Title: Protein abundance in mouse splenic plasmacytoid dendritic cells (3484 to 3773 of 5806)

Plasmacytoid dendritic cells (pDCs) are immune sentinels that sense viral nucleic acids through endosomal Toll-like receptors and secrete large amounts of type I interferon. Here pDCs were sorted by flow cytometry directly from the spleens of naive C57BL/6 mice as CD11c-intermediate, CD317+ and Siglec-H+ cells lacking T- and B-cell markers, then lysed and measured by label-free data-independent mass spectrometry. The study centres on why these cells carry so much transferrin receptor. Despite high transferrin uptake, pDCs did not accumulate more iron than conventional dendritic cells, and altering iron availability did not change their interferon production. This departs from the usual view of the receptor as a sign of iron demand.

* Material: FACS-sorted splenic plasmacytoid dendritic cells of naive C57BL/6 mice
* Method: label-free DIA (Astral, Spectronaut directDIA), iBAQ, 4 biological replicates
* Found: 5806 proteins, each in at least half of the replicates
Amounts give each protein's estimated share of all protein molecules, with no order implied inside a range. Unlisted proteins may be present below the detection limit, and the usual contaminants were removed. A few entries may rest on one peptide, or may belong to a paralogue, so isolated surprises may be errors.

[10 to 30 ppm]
Aaas (Aladin) [P58742]; Adap2 (Arf-GAP with dual PH domain-containing protein 2) [Q8R2V5]; Akt2 (RAC-beta serine/threonine-protein kinase) [Q60823]; Alcam (CD166 antigen) [Q61490]; Alkbh3 (Alpha-ketoglutarate-dependent dioxygenase alkB homolog 3) [Q8K1E6]; Alyref2 (Aly/REF export factor 2) [Q9JJW6]; Ampd3 (AMP deaminase 3) [O08739]; Apobr (Apolipoprotein B receptor) [Q8VBT6]; Arfgap1 (ADP-ribosylation factor GTPase-activating protein 1) [Q9EPJ9]; Arfgef1 (Brefeldin A-inhibited guanine nucleotide-exchange protein 1) [G3X9K3]; Arfgef2 (Brefeldin A-inhibited guanine nucleotide-exchange protein 2) [A2A5R2]; Arfrp1 (ADP-ribosylation factor-related protein 1) [Q8BXL7]; Arsb (Arylsulfatase B) [P50429]; Asb6 (Ankyrin repeat and SOCS box protein 6) [Q91ZU1]; Ascc1 (Activating signal cointegrator 1 complex subunit 1) [Q9D8Z1]; Atg12 (Ubiquitin-like protein ATG12) [Q9CQY1]; Atg4b (Cysteine protease ATG4B) [Q8BGE6].
Atl2 (Atlastin-2) [Q6PA06]; Atpaf2 (ATP synthase mitochondrial F1 complex assembly factor 2) [Q91YY4]; Bag2 (BAG family molecular chaperone regulator 2) [Q91YN9]; Bckdk (Branched-chain alpha-ketoacid dehydrogenase kinase) [O55028]; Bdh1 (D-beta-hydroxybutyrate dehydrogenase, mitochondrial) [Q80XN0]; Bloc1s4 (Biogenesis of lysosome-related organelles complex 1 subunit 4) [Q8VED2]; C2cd5 (C2 domain-containing protein 5) [Q7TPS5]; Cab39l (Calcium-binding protein 39-like) [Q9DB16]; Cactin (Splicing factor Cactin) [Q9CS00]; Casp2 (Caspase-2) [P29594]; Cav1 (Caveolin-1) [P49817]; Cblb (E3 ubiquitin-protein ligase CBL-B) [Q3TTA7]; Cbx8 (Chromobox protein homolog 8) [Q9QXV1]; Ccdc127 (Coiled-coil domain-containing protein 127) [Q3TC33]; Ccdc97 (Coiled-coil domain-containing protein 97) [Q9DBT3]; Ccnh (Cyclin-H) [Q61458]; Ccnt1 (Cyclin-T1) [Q9QWV9].
Cd22 (B-cell receptor CD22) [P35329]; Cd79b (B-cell antigen receptor complex-associated protein beta chain) [P15530]; Cdc123 (Translation initiation factor eIF2 assembly protein) [Q8CII2]; Cdk13 (Cyclin-dependent kinase 13) [Q69ZA1]; Cenpc (Centromere protein C) [P49452]; Cep170 (Centrosomal protein of 170 kDa) [Q6A065]; Chd2 (Chromodomain-helicase-DNA-binding protein 2) [E9PZM4]; Cnot7 (CCR4-NOT transcription complex subunit 7) [Q60809]; Cog1 (Conserved oligomeric Golgi complex subunit 1) [Q9Z160]; Cog6 (Conserved oligomeric Golgi complex subunit 6) [Q8R3I3]; Coq3 (Ubiquinone biosynthesis O-methyltransferase, mitochondrial) [Q8BMS4]; Cox5a (Cytochrome c oxidase subunit 5A, mitochondrial) [P12787]; Cpa2 (Carboxypeptidase A2) [Q504N0]; Crat (Carnitine O-acetyltransferase) [P47934]; Crebbp (Histone lysine acetyltransferase CREBBP) [P45481]; Ctbs (Di-N-acetylchitobiase) [Q8R242]; Cxxc5 (CXXC-type zinc finger protein 5) [Q91WA4].
Cyb561d2 (Transmembrane reductase CYB561D2) [Q9WUE3]; Daxx (Death domain-associated protein 6) [O35613]; Dcaf13 (DDB1- and CUL4-associated factor 13) [Q6PAC3]; Dcun1d5 (DCN1-like protein 5) [Q9CXV9]; Ddhd2 (Triacylglycerol hydrolase DDHD2) [Q80Y98]; Ddx50 (ATP-dependent RNA helicase DDX50) [Q99MJ9]; Ddx51 (ATP-dependent RNA helicase DDX51) [Q6P9R1]; Ddx54 (ATP-dependent RNA helicase DDX54) [Q8K4L0]; Ddx55 (ATP-dependent RNA helicase DDX55) [Q6ZPL9]; Dhx36 (ATP-dependent DNA/RNA helicase DHX36) [Q8VHK9]; Diaph2 (Protein diaphanous homolog 2) [O70566]; Dido1 (Death-inducer obliterator 1) [Q8C9B9]; Dlg1 (Disks large homolog 1) [Q811D0]; Dynlt3 (Dynein light chain Tctex-type 3) [P56387]; Dyrk1a (Dual specificity tyrosine-phosphorylation-regulated kinase 1A) [Q61214]; Ecsit (Evolutionarily conserved signaling intermediate in Toll pathway, mitochondrial) [Q9QZH6]; Eepd1 (Endonuclease/exonuclease/phosphatase family domain-containing protein 1) [Q3TGW2].
Egln1 (Egl nine homolog 1) [Q91YE3]; Ei24 (Etoposide-induced protein 2.4) [Q61070]; Eif4e3 (Eukaryotic translation initiation factor 4E type 3) [Q9DBB5]; Endod1 (Endonuclease domain-containing 1 protein) [Q8C522]; Epb41l3 (Band 4.1-like protein 3) [Q9WV92]; Eya3 (Protein phosphatase EYA3) [P97480]; Fahd1 (Oxaloacetate tautomerase FAHD1, mitochondrial) [Q8R0F8]; Fam91a1 (Protein FAM91A1) [Q3UVG3]; Fbxl8 (F-box/LRR-repeat protein 8) [Q8CIG9]; Fcf1 (rRNA-processing protein FCF1 homolog) [Q9CTH6]; Fdft1 (Squalene synthase) [P53798]; Fnbp4 (Formin-binding protein 4) [Q6ZQ03]; Fndc3a (Fibronectin type-III domain-containing protein 3A) [Q8BX90]; Frmd8 (FERM domain-containing protein 8) [Q3UFK8]; Fuca1 (Tissue alpha-L-fucosidase) [Q99LJ1]; Fut8 (Alpha-(1,6)-fucosyltransferase) [Q9WTS2]; Fyttd1 (UAP56-interacting factor) [Q91Z49].
Gatm (Glycine amidinotransferase, mitochondrial) [Q9D964]; Gbp2 (Guanylate-binding protein 2) [Q9Z0E6]; Get4 (Golgi to ER traffic protein 4 homolog) [Q9D1H7]; Gga2 (ADP-ribosylation factor-binding protein GGA2) [Q6P5E6]; Gga3 (ADP-ribosylation factor-binding protein GGA3) [Q8BMI3]; Gnl2 (Nucleolar GTP-binding protein 2) [Q99LH1]; Gnl3l (Guanine nucleotide-binding protein-like 3-like protein) [Q6PGG6]; Golt1b (Vesicle transport protein GOT1B) [Q9CR60]; Gosr1 (Golgi SNAP receptor complex member 1) [O88630]; Gpcpd1 (Glycerophosphocholine phosphodiesterase GPCPD1) [Q8C0L9]; Gpd1 (Glycerol-3-phosphate dehydrogenase [NAD(+)], cytoplasmic) [P13707]; Gtf3c1 (General transcription factor 3C polypeptide 1) [Q8K284]; Gtf3c2 (General transcription factor 3C polypeptide 2) [Q8BL74]; Gtf3c3 (Q3General transcription factor IIIC, polypeptide 3) [Q3TMP1]; Gys1 (Glycogen [starch] synthase, muscle) [Q9Z1E4]; Hcfc2 (Host cell factor 2) [Q9D968]; Hint2 (Adenosine 5'-monophosphoramidase HINT2) [Q9D0S9].
Hint3 (Adenosine 5'-monophosphoramidase HINT3) [Q9CPS6]; Htt (Huntingtin) [P42859]; Igkv9-120 (Immunoglobulin kappa chain variable 9-120) [P01639]; Ino80c (INO80 complex subunit C) [Q8BHA0]; Inppl1 (Phosphatidylinositol 3,4,5-trisphosphate 5-phosphatase 2) [Q6P549]; Ints11 (Integrator complex subunit 11) [Q9CWS4]; Ints12 (Integrator complex subunit 12) [Q9D168]; Ints5 (Integrator complex subunit 5) [Q8CHT3]; Irf7 (Interferon regulatory factor 7) [P70434]; Isg20 (Interferon-stimulated gene 20 kDa protein) [Q9JL16]; Itch (E3 ubiquitin-protein ligase Itchy) [Q8C863]; Itga4 (Integrin alpha-4) [Q00651]; Kctd10 (BTB/POZ domain-containing adapter for CUL3-mediated RhoA degradation protein 3) [Q922M3]; Kdsr (3-ketodihydrosphingosine reductase) [Q6GV12]; Keap1 (Kelch-like ECH-associated protein 1) [Q9Z2X8]; Khk (Ketohexokinase) [P97328]; Kin (DNA/RNA-binding protein KIN17) [Q8K339].
Kxd1 (KxDL motif-containing protein 1) [Q80XH1]; Leo1 (RNA polymerase-associated protein LEO1) [Q5XJE5]; Lgals9 (Galectin-9) [O08573]; Lpcat1 (Lysophosphatidylcholine acyltransferase 1) [Q3TFD2]; Maip1 (m-AAA protease-interacting protein 1, mitochondrial) [Q8BHE8]; Man1a1 (Mannosyl-oligosaccharide 1,2-alpha-mannosidase IA) [P45700]; Mcee (Methylmalonyl-CoA epimerase, mitochondrial) [Q9D1I5]; Med11 (Mediator of RNA polymerase II transcription subunit 11) [Q9D8C6]; Med6 (Mediator of RNA polymerase II transcription subunit 6) [Q921D4]; Mfn2 (Mitofusin-2) [Q80U63]; Mios (GATOR2 complex protein MIOS) [Q8VE19]; Mmab (Corrinoid adenosyltransferase MMAB) [Q9D273]; Mnt (Max-binding protein MNT) [O08789]; Mpg (DNA-3-methyladenine glycosylase) [Q04841]; Mrc1 (Macrophage mannose receptor 1) [Q61830]; Mrpl1 (Large ribosomal subunit protein uL1m) [Q99N96]; Mrpl14 (Large ribosomal subunit protein uL14m) [Q9D1I6].
Mrpl17 (Large ribosomal subunit protein bL17m) [Q9D8P4]; Mrpl45 (Large ribosomal subunit protein mL45) [Q9D0Q7]; Mrps2 (Small ribosomal subunit protein uS2m) [Q924T2]; Mrps35 (Small ribosomal subunit protein mS35) [Q8BJZ4]; Mrps9 (Small ribosomal subunit protein uS9m) [Q9D7N3]; Mthfd2 (Bifunctional methylenetetrahydrofolate dehydrogenase/cyclohydrolase, mitochondrial) [P18155]; Mtmr1 (Phosphatidylinositol-3-phosphate phosphatase MTMR1) [Q9Z2C4]; Mtmr12 (Myotubularin-related protein 12) [Q80TA6]; Mtpap (Poly(A) RNA polymerase, mitochondrial) [Q9D0D3]; Naa25 (N-alpha-acetyltransferase 25, NatB auxiliary subunit) [Q8BWZ3]; Nacc1 (Nucleus accumbens-associated protein 1) [Q7TSZ8]; Ncor1 (Nuclear receptor corepressor 1) [Q60974]; Ndufc2 (NADH dehydrogenase [ubiquinone] 1 subunit C2) [Q9CQ54]; Necap1 (Adaptin ear-binding coat-associated protein 1) [Q9CR95]; Neil1 (Endonuclease 8-like 1) [Q8K4Q6]; Nek6 (Serine/threonine-protein kinase Nek6) [Q9ES70]; Nlrx1 (NLR family member X1) [Q3TL44].
Nob1 (RNA-binding protein NOB1) [Q8BW10]; Noc4l (Nucleolar complex protein 4 homolog) [Q8BHY2]; Nsa2 (Ribosome biogenesis protein NSA2 homolog) [Q9CR47]; Nubpl (Iron-sulfur cluster transfer protein NUBPL) [Q9CWD8]; Nudt9 (ADP-ribose pyrophosphatase, mitochondrial) [Q8BVU5]; Nxt1 (NTF2-related export protein 1) [Q9QZV9]; Pank2 (Pantothenate kinase 2, mitochondrial) [Q7M753]; Parp2 (Poly [ADP-ribose] polymerase 2) [O88554]; Pctp (Phosphatidylcholine transfer protein) [P53808]; Pdcl (Phosducin-like protein) [Q9DBX2]; Pfdn5 (Prefoldin subunit 5) [Q9WU28]; Phf23 (PHD finger protein 23) [Q8BSN5]; Pih1d1 (PIH1 domain-containing protein 1) [Q9CQJ2]; Pirb (Paired immunoglobulin-like receptor B) [P97484]; Plgrkt (Plasminogen receptor (KT)) [Q9D3P8]; Plxnb2 (Plexin-B2) [B2RXS4]; Pof1b (Protein POF1B) [Q8K4L4].
Poglut1 (Protein O-glucosyltransferase 1) [Q8BYB9]; Poldip2 (Polymerase delta-interacting protein 2) [Q91VA6]; Polr3f (DNA-directed RNA polymerase III subunit RPC6) [Q921X6]; Ppan (Suppressor of SWI4 1 homolog) [Q91YU8]; Ppp1r12c (Protein phosphatase 1 regulatory subunit 12C) [Q3UMT1]; Ptcd3 (Small ribosomal subunit protein mS39) [Q14C51]; Ptprcap (Protein tyrosine phosphatase receptor type C-associated protein) [Q64697]; Pum1 (Pumilio homolog 1) [Q80U78]; Pum2 (Pumilio homolog 2) [Q80U58]; Q8C3W1 (Uncharacterized protein C1orf198 homolog); Rap2b (Ras-related protein Rap-2b) [P61226]; Rasa1 (E9RAS p21 protein activator 1) [E9PYG6]; Rbmx2 (RNA-binding motif protein, X-linked 2) [Q8R0F5]; Rcl1 (RNA 3'-terminal phosphate cyclase-like protein) [Q9JJT0]; Rdh11 (Retinol dehydrogenase 11) [Q9QYF1]; Rfx5 (DNA-binding protein Rfx5) [Q9JL61]; Rmdn3 (Regulator of microtubule dynamics protein 3) [Q3UJU9].
Rnf31 (E3 ubiquitin-protein ligase RNF31) [Q924T7]; Rpap3 (RNA polymerase II-associated protein 3) [Q9D706]; Rpf1 (Ribosome production factor 1) [Q7TND5]; Rprd2 (Regulation of nuclear pre-mRNA domain-containing protein 2) [Q6NXI6]; Rps6kb2 (Ribosomal protein S6 kinase beta-2) [Q9Z1M4]; Rrp12 (RRP12-like protein) [Q6P5B0]; Rrp7a (Ribosomal RNA-processing protein 7 homolog A) [Q9D1C9]; Rsbn1 (Lysine-specific demethylase 9) [Q80T69]; Rsrc2 (Arginine/serine-rich coiled-coil protein 2) [A2RTL5]; Rxrb (Retinoic acid receptor RXR-beta) [P28704]; Sap130 (Histone deacetylase complex subunit SAP130) [Q8BIH0]; Sap30l (Histone deacetylase complex subunit SAP30L) [Q5SQF8]; Scaf8 (SR-related and CTD-associated factor 8) [Q6DID3]; Sdf2 (Stromal cell-derived factor 2) [Q9DCT5]; Sdhaf1 (Succinate dehydrogenase assembly factor 1, mitochondrial) [Q3U276]; Sdhaf4 (Succinate dehydrogenase assembly factor 4, mitochondrial) [Q8BTE0]; Sema4b (Semaphorin-4B) [Q62179].
Serhl (Serine hydrolase-like protein) [Q9EPB5]; Serpini2 (Serpin I2) [Q9JK88]; Setd1a (Histone-lysine N-methyltransferase SETD1A) [E9PYH6]; Sft2d2 (Vesicle transport protein SFT2B) [Q8VD57]; Sgk3 (Serine/threonine-protein kinase Sgk3) [Q9ERE3]; Sharpin (Sharpin) [Q91WA6]; Slc25a19 (Mitochondrial thiamine pyrophosphate carrier) [Q9DAM5]; Slc25a46 (Mitochondrial outer membrane protein SLC25A46) [Q9CQS4]; Slc40a1 (Ferroportin) [Q9JHI9]; Slc66a3 (Solute carrier family 66 member 3) [Q8C6U2]; Slc7a6os (Probable RNA polymerase II nuclear localization protein SLC7A6OS) [Q7TPE5]; Smc2 (Structural maintenance of chromosomes protein 2) [Q8CG48]; Smc5 (Structural maintenance of chromosomes protein 5) [Q8CG46]; Smim5 (Small integral membrane protein 5) [Q8BT42]; Smpd4 (Sphingomyelin phosphodiesterase 4) [Q6ZPR5]; Smyd5 (Protein-lysine N-trimethyltransferase SMYD5) [Q3TYX3]; Snrpc (U1 small nuclear ribonucleoprotein C) [Q62241].
Srpk1 (SRSF protein kinase 1) [O70551]; Stat5a (Signal transducer and activator of transcription 5A) [P42230]; Stx17 (Syntaxin-17) [Q9D0I4]; Stx4 (Syntaxin-4) [P70452]; Synj1 (Synaptojanin-1) [Q8CHC4]; Synj2bp (Synaptojanin-2-binding protein) [Q9D6K5]; Tab1 (TGF-beta-activated kinase 1 and MAP3K7-binding protein 1) [Q8CF89]; Taf10 (Transcription initiation factor TFIID subunit 10) [Q8K0H5]; Taf11 (Transcription initiation factor TFIID subunit 11) [Q99JX1]; Tbc1d2b (TBC1 domain family member 2B) [Q3U0J8]; Tbck (TBC domain-containing protein kinase-like protein) [Q8BM85]; Tbk1 (Serine/threonine-protein kinase TBK1) [Q9WUN2]; Tbrg4 (FAST kinase domain-containing protein 4) [Q91YM4]; Tex264 (Testis-expressed protein 264 homolog) [E9Q137]; Timm13 (Mitochondrial import inner membrane translocase subunit Tim13) [P62075]; Tmed8 (Protein TMED8) [Q3UHI4]; Tmem14c (Transmembrane protein 14C) [Q9CQN6].
Tmem165 (Putative divalent cation/proton antiporter TMEM165) [P52875]; TMEM229B (Transmembrane protein 229B) [Q8BFQ2]; Tnpo2 (Transportin-2) [Q99LG2]; Tns3 (Tensin-3) [Q5SSZ5]; Tor1a (Torsin-1A) [Q9ER39]; Trim12a (Tripartite motif-containing protein 12A) [Q99PQ1]; Trim33 (E3 ubiquitin-protein ligase TRIM33) [Q99PP7]; Trrap (Transformation/transcription domain-associated protein) [Q80YV3]; Tsen34 (tRNA-splicing endonuclease subunit Sen34) [Q8BMZ5]; Tssc4 (U5 small nuclear ribonucleoprotein TSSC4) [Q9JHE7]; Ttc1 (Tetratricopeptide repeat protein 1) [Q91Z38]; Ttc33 (Tetratricopeptide repeat protein 33) [Q9D6K7]; Tubb3 (Tubulin beta-3 chain) [Q9ERD7]; Tut7 (Terminal uridylyltransferase 7) [Q5BLK4]; Txn2 (Thioredoxin, mitochondrial) [P97493]; Ube2b (Ubiquitin-conjugating enzyme E2 B) [P63147]; Ube4a (Ubiquitin conjugation factor E4 A) [E9Q735].
Ubr7 (Putative E3 ubiquitin-protein ligase UBR7) [Q8BU04]; Unc45a (Protein unc-45 homolog A) [Q99KD5]; Uqcc5 (Ubiquinol-cytochrome c reductase complex assembly factor 5) [Q8C1Q6]; Urod (Uroporphyrinogen decarboxylase) [P70697]; Usb1 (U6 snRNA phosphodiesterase 1) [Q91W78]; Usp3 (Ubiquitin carboxyl-terminal hydrolase 3) [Q91W36]; Usp8 (Ubiquitin carboxyl-terminal hydrolase 8) [Q80U87]; Utp18 (U3 small nucleolar RNA-associated protein 18 homolog) [Q5SSI6]; Vars2 (Valine--tRNA ligase, mitochondrial) [Q3U2A8]; Vps50 (Syndetin) [Q8CI71]; Vps52 (Vacuolar protein sorting-associated protein 52 homolog) [Q8C754]; Wdr4 (tRNA (guanine-N(7)-)-methyltransferase non-catalytic subunit WDR4) [Q9EP82]; Wdr44 (WD repeat-containing protein 44) [Q6NVE8]; Wdr70 (WD repeat-containing protein 70) [Q3TWF6]; Wdr74 (WD repeat-containing protein 74) [Q8VCG3]; Wrnip1 (ATPase WRNIP1) [Q91XU0]; Xpc (DNA repair protein complementing XP-C cells homolog) [P51612].
Xpnpep3 (Xaa-Pro aminopeptidase 3) [B7ZMP1]; Xpot (Exportin-T) [Q9CRT8]; Xrcc1 (DNA repair protein XRCC1) [Q60596]; Xrcc5 (X-ray repair cross-complementing protein 5) [P27641]; Yipf5 (Protein YIPF5) [Q9EQQ2]; Yrdc (Threonylcarbamoyl-AMP synthase) [Q3U5F4]; Zbp1 (Z-DNA-binding protein 1) [Q9QY24]; Zc3h13 (Zinc finger CCCH domain-containing protein 13) [E9Q784]; Zeb2 (Zinc finger E-box-binding homeobox 2) [Q9R0G7]; Zfand2b (AN1-type zinc finger protein 2B) [Q91X58]; Zfp91 (E3 ubiquitin-protein ligase ZFP91) [Q62511]; Zg16 (Zymogen granule membrane protein 16) [Q8K0C5]; Znf148 (Zinc finger protein 148) [Q61624]; Znf326 (DBIRD complex subunit ZNF326) [O88291]; Znf622 (Cytoplasmic 60S subunit biogenesis factor ZNF622) [Q91VY9]; Znf740 (Zinc finger protein 740) [Q6NZQ6]; Zw10 (Centromere/kinetochore protein zw10 homolog) [O54692].
Zwint (Outer kinetochore KNL1 complex subunit ZWINT) [Q9CQU5].